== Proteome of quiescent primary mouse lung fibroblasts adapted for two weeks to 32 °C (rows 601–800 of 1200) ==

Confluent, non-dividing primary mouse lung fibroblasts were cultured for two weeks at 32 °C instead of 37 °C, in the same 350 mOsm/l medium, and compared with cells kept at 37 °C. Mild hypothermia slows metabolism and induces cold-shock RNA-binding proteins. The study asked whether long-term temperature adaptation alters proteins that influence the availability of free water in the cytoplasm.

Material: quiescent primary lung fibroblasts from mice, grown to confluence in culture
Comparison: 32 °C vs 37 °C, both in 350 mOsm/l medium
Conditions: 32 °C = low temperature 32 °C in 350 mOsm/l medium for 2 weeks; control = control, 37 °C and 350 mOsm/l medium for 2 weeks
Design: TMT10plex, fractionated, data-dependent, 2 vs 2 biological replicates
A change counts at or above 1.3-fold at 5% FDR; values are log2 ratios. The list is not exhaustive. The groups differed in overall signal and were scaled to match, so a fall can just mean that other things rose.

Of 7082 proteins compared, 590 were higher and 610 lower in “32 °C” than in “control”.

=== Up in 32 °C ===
gene	protein	log2 ratio	same direction in
Cyth3	Cytohesin-3	+0.5	2/2
Dut	Deoxyuridine 5'-triphosphate nucleotidohydrolase	+0.5	2/2
Mylk	Myosin light chain kinase, smooth muscle	+0.5	2/2
Pard6b	Partitioning defective 6 homolog beta	+0.5	2/2
Sorbs3	Vinexin	+0.5	2/2
Cox17	Cytochrome c oxidase copper chaperone	+0.5	2/2
Vps18	Vacuolar protein sorting-associated protein 18 homolog	+0.5	2/2
Vav2	Guanine nucleotide exchange factor VAV2	+0.5	2/2
Lamp2	Lysosome-associated membrane glycoprotein 2	+0.5	2/2
Uchl1	Ubiquitin carboxyl-terminal hydrolase isozyme L1	+0.5	2/2
Spns1	Protein spinster homolog 1	+0.5	2/2
Cpne2	Copine-2	+0.5	2/2
Septin10	Septin-10	+0.5	2/2
N4bp2l2	NEDD4-binding protein 2-like 2	+0.5	2/2
Glb1l	Beta-galactosidase-1-like protein	+0.5	2/2
Endod1	Endonuclease domain-containing 1 protein	+0.5	2/2
Cd248	Endosialin	+0.5	2/2
Micu2	Calcium uptake protein 2, mitochondrial	+0.5	2/2
Mid1ip1	Mid1-interacting protein 1	+0.5	2/2
Proser1	Proline and serine-rich protein 1	+0.5	2/2
Rflnb	Refilin-B	+0.5	2/2
Foxred1	FAD-dependent oxidoreductase domain-containing protein 1	+0.5	2/2
Dapk2	Death-associated protein kinase 2	+0.5	2/2
Ctnnal1	Alpha-catulin	+0.5	2/2
Fads2	Acyl-CoA 6-desaturase	+0.5	2/2
Arhgap29	Rho GTPase-activating protein 29	+0.5	2/2
Antxr1	Anthrax toxin receptor 1	+0.5	2/2
Angel2	Protein angel homolog 2	+0.5	2/2
Vhl	von Hippel-Lindau disease tumor suppressor	+0.5	2/2
Fmod	Fibromodulin	+0.5	2/2
Golph3l	Golgi phosphoprotein 3-like	+0.5	2/2
Hs2st1	Heparan sulfate 2-O-sulfotransferase 1	+0.5	2/2
Stat5a	Signal transducer and activator of transcription 5A	+0.5	2/2
Slc8a1	Sodium/calcium exchanger 1	+0.5	2/2
Plxnd1	Plexin-D1	+0.5	2/2
Hdgfl3	Hepatoma-derived growth factor-related protein 3	+0.5	2/2
Dtymk	Thymidylate kinase	+0.5	2/2
RtcA	RNA 3'-terminal phosphate cyclase	+0.5	2/2
Pdcd4	Programmed cell death protein 4	+0.5	2/2
Flot2	Flotillin-2	+0.5	2/2
Vps16	Vacuolar protein sorting-associated protein 16 homolog	+0.5	2/2
Aldh3b1	Aldehyde dehydrogenase family 3 member B1	+0.5	2/2
Secisbp2l	Selenocysteine insertion sequence-binding protein 2-like	+0.5	2/2
Rapgef3	Rap guanine nucleotide exchange factor 3	+0.5	2/2
Npr2	Atrial natriuretic peptide receptor 2	+0.5	2/2
Ctdsp1	Carboxy-terminal domain RNA polymerase II polypeptide A small phosphatase 1	+0.5	2/2
Rin2	Ras and Rab interactor 2	+0.5	2/2
Pla2r1	Secretory phospholipase A2 receptor	+0.5	2/2
Plekhf1	Pleckstrin homology domain-containing family F member 1	+0.5	2/2
Gstm4	Glutathione S-transferase Mu 4	+0.5	2/2
Ogdhl	2-oxoglutarate dehydrogenase-like, mitochondrial	+0.5	2/2
Ncstn	Nicastrin	+0.5	2/2
Appl1	DCC-interacting protein 13-alpha	+0.5	2/2
Dynll1	Dynein light chain 1, cytoplasmic	+0.5	2/2
Lcp1	Plastin-2	+0.5	2/2
Ece1	Endothelin-converting enzyme 1	+0.5	2/2
Map3k11	Mitogen-activated protein kinase kinase kinase 11	+0.5	2/2
Pdlim7	PDZ and LIM domain protein 7	+0.5	2/2
Nsa2	Ribosome biogenesis protein NSA2 homolog	+0.5	2/2
Pus7	Pseudouridylate synthase 7 homolog	+0.5	2/2
Abhd5	1-acylglycerol-3-phosphate O-acyltransferase ABHD5	+0.5	2/2
Marchf5	E3 ubiquitin-protein ligase MARCHF5	+0.5	2/2
Dab2	Disabled homolog 2	+0.5	2/2
Csdc2	Cold shock domain-containing protein C2	+0.5	2/2
Afap1	Actin filament-associated protein 1	+0.5	2/2
Dicer1	Endoribonuclease Dicer	+0.5	2/2
Ddb1	DNA damage-binding protein 1	+0.5	2/2
Elp3	Elongator complex protein 3	+0.5	2/2
Drg2	Developmentally-regulated GTP-binding protein 2	+0.5	2/2
Sh3pxd2a	SH3 and PX domain-containing protein 2A	+0.5	2/2
Tcn2	Transcobalamin-2	+0.5	2/2
Fmnl2	Formin-like protein 2	+0.5	2/2
Prkar1a	cAMP-dependent protein kinase type I-alpha regulatory subunit	+0.5	2/2
Tanc2	Protein TANC2	+0.5	2/2
Mocs2	Molybdopterin synthase catalytic subunit	+0.5	2/2
Acad9	Complex I assembly factor ACAD9, mitochondrial	+0.5	2/2
Bcam	Basal cell adhesion molecule	+0.5	2/2
Bace1	Beta-secretase 1	+0.5	2/2
Elp2	Elongator complex protein 2	+0.5	2/2
Psmb10	Proteasome subunit beta type-10	+0.5	2/2
Psme3	Proteasome activator complex subunit 3	+0.5	2/2
Ttc38	Tetratricopeptide repeat protein 38	+0.5	2/2
Pkd2	Polycystin-2	+0.5	2/2
Usp4	Ubiquitin carboxyl-terminal hydrolase 4	+0.5	2/2
Ndufs1	NADH-ubiquinone oxidoreductase 75 kDa subunit, mitochondrial	+0.5	2/2
Stk25	Serine/threonine-protein kinase 25	+0.5	2/2
Cdh11	Cadherin-11	+0.5	2/2
Bak1	Bcl-2 homologous antagonist/killer	+0.5	2/2
Sort1	Sortilin	+0.5	2/2
Nfkbie	NF-kappa-B inhibitor epsilon	+0.5	2/2
Myo1e	Unconventional myosin-Ie	+0.5	2/2
Bag1	BAG family molecular chaperone regulator 1	+0.5	2/2
Ndufb6	NADH dehydrogenase [ubiquinone] 1 beta subcomplex subunit 6	+0.5	2/2
Mcub	Calcium uniporter regulatory subunit MCUb, mitochondrial	+0.5	2/2
Taok2	Serine/threonine-protein kinase TAO2	+0.5	2/2
Elmo2	Engulfment and cell motility protein 2	+0.5	2/2
Tcp11l1	T-complex protein 11-like protein 1	+0.5	2/2
Lgals9	Galectin-9	+0.5	2/2
Ndufaf1	Complex I intermediate-associated protein 30, mitochondrial	+0.5	2/2
Ablim1	Actin-binding LIM protein 1	+0.5	2/2

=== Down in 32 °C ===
gene	protein name	log2 ratio	same direction in
Rpl15	Large ribosomal subunit protein eL15	-0.5	2/2
Alkbh5	RNA demethylase ALKBH5	-0.5	2/2
Aif1l	Allograft inflammatory factor 1-like	-0.5	2/2
Mplkip	M-phase-specific PLK1-interacting protein	-0.5	2/2
Cth	Cystathionine gamma-lyase	-0.5	2/2
Igsf8	Immunoglobulin superfamily member 8	-0.5	2/2
Snrpd1	Small nuclear ribonucleoprotein Sm D1	-0.5	2/2
Casp4	Caspase-4	-0.5	2/2
Gstm1	Glutathione S-transferase Mu 1	-0.5	2/2
Gnl3l	Guanine nucleotide-binding protein-like 3-like protein	-0.5	2/2
Oard1	ADP-ribose glycohydrolase OARD1	-0.5	2/2
Colgalt1	Procollagen galactosyltransferase 1	-0.5	2/2
Vwa1	von Willebrand factor A domain-containing protein 1	-0.5	2/2
Por	NADPH--cytochrome P450 reductase	-0.5	2/2
Cd81	CD81 antigen	-0.5	2/2
P4ha2	Prolyl 4-hydroxylase subunit alpha-2	-0.5	2/2
Pbld2	Phenazine biosynthesis-like domain-containing protein 2	-0.5	2/2
Eif5	Eukaryotic translation initiation factor 5	-0.5	2/2
Rcn3	Reticulocalbin-3	-0.5	2/2
Stip1	Stress-induced-phosphoprotein 1	-0.5	2/2
Ifrd1	Interferon-related developmental regulator 1	-0.5	2/2
Sh3bgrl2	SH3 domain-binding glutamic acid-rich-like protein 2	-0.5	2/2
Gclm	Glutamate--cysteine ligase regulatory subunit	-0.5	2/2
Cbll1	E3 ubiquitin-protein ligase Hakai	-0.5	2/2
Luc7l2	Putative RNA-binding protein Luc7-like 2	-0.5	2/2
Cep55	Centrosomal protein of 55 kDa	-0.5	2/2
Ethe1	Persulfide dioxygenase ETHE1, mitochondrial	-0.5	2/2
Fndc3a	Fibronectin type-III domain-containing protein 3A	-0.5	2/2
Fam168a	Protein FAM168A	-0.5	2/2
Mcfd2	Multiple coagulation factor deficiency protein 2 homolog	-0.5	2/2
Dap	Death-associated protein 1	-0.5	2/2
Nfatc3	Nuclear factor of activated T-cells, cytoplasmic 3	-0.5	2/2
Sowahc	Ankyrin repeat domain-containing protein SOWAHC	-0.5	2/2
Rab3a	Ras-related protein Rab-3A	-0.5	2/2
P4htm	Transmembrane prolyl 4-hydroxylase	-0.5	2/2
Cpne1	Copine-1	-0.5	2/2
Wfs1	Wolframin	-0.5	2/2
Uimc1	BRCA1-A complex subunit RAP80	-0.5	2/2
Hid1	Protein HID1	-0.5	2/2
Acot2	Acyl-coenzyme A thioesterase 2, mitochondrial	-0.5	2/2
Pfkfb2	6-phosphofructo-2-kinase/fructose-2,6-bisphosphatase 2	-0.5	2/2
Gbe1	1,4-alpha-glucan-branching enzyme	-0.5	2/2
Aff1	AF4/FMR2 family member 1	-0.5	2/2
Olfml3	Olfactomedin-like protein 3	-0.5	2/2
Atp1a3	Sodium/potassium-transporting ATPase subunit alpha-3	-0.5	2/2
Ptges3	Prostaglandin E synthase 3	-0.5	2/2
Ugp2	UTP--glucose-1-phosphate uridylyltransferase	-0.5	2/2
Dnttip2	Deoxynucleotidyltransferase terminal-interacting protein 2	-0.5	2/2
Rpl22	Large ribosomal subunit protein eL22	-0.5	2/2
Usp45	Ubiquitin carboxyl-terminal hydrolase 45	-0.5	2/2
Htra3	Serine protease HTRA3	-0.5	2/2
Thbs4	Thrombospondin-4	-0.5	2/2
Adamtsl1	ADAMTS-like protein 1	-0.5	2/2
Papln	Papilin	-0.5	2/2
Tcea1	Transcription elongation factor A protein 1	-0.5	2/2
Hsf1	Heat shock factor protein 1	-0.5	2/2
Ccdc80	Coiled-coil domain-containing protein 80	-0.5	2/2
Khdc4	KH homology domain-containing protein 4	-0.5	2/2
Jun	Transcription factor Jun	-0.5	2/2
Smarcd1	SWI/SNF-related matrix-associated actin-dependent regulator of chromatin subfamily D member 1	-0.5	2/2
Utp11	Probable U3 small nucleolar RNA-associated protein 11	-0.5	2/2
Top1	DNA topoisomerase 1	-0.5	2/2
Fam50a	Protein FAM50A	-0.5	2/2
Usp53	Ubiquitin carboxyl-terminal hydrolase 53	-0.5	2/2
Trim23	E3 ubiquitin-protein ligase TRIM23	-0.5	2/2
Pfkl	ATP-dependent 6-phosphofructokinase, liver type	-0.5	2/2
Lhfpl6	LHFPL tetraspan subfamily member 6 protein	-0.5	2/2
B2m	Beta-2-microglobulin	-0.5	2/2
Pofut2	GDP-fucose protein O-fucosyltransferase 2	-0.5	2/2
Idi1	Isopentenyl-diphosphate Delta-isomerase 1	-0.5	2/2
Farsb	Phenylalanine--tRNA ligase beta subunit	-0.5	2/2
Smc4	Structural maintenance of chromosomes protein 4	-0.5	2/2
Stxbp5	Syntaxin-binding protein 5	-0.5	2/2
Glrx3	Glutaredoxin-3	-0.5	2/2
Tut1	Speckle targeted PIP5K1A-regulated poly(A) polymerase	-0.5	2/2
C2cd2	C2 domain-containing protein 2	-0.5	2/2
Rap2c	Ras-related protein Rap-2c	-0.5	2/2
5031439G07Rik	Uncharacterized protein KIAA0930 homolog	-0.5	2/2
Ddx10	Probable ATP-dependent RNA helicase DDX10	-0.5	2/2
Isyna1	Inositol-3-phosphate synthase 1	-0.5	2/2
Pcca	Propionyl-CoA carboxylase alpha chain, mitochondrial	-0.5	2/2
Scube3	Signal peptide, CUB and EGF-like domain-containing protein 3	-0.5	2/2
Pccb	Propionyl-CoA carboxylase beta chain, mitochondrial	-0.5	2/2
Med30	Mediator of RNA polymerase II transcription subunit 30	-0.5	2/2
Selenof	Selenoprotein F	-0.5	2/2
Eci1	Enoyl-CoA delta isomerase 1, mitochondrial	-0.5	2/2
Bptf	Bromodomain PHD finger transcription factor	-0.5	2/2
Npm1	Nucleophosmin	-0.5	2/2
Erp29	Endoplasmic reticulum resident protein 29	-0.5	2/2
Gm20547	Complement C2	-0.5	2/2
Fos	Protein c-Fos	-0.5	2/2
Bin1	Myc box-dependent-interacting protein 1	-0.5	2/2
Srp54	Signal recognition particle subunit SRP54	-0.5	2/2
Tmem263	Transmembrane protein 263	-0.5	2/2
Suco	SUN domain-containing ossification factor	-0.5	2/2
Creg1	Protein CREG1	-0.5	2/2
Drap1	Dr1-associated corepressor	-0.5	2/2
Prc1	Protein regulator of cytokinesis 1	-0.5	2/2
Eogt	EGF domain-specific O-linked N-acetylglucosamine transferase	-0.5	2/2
Igf2	Insulin-like growth factor 2	-0.5	2/2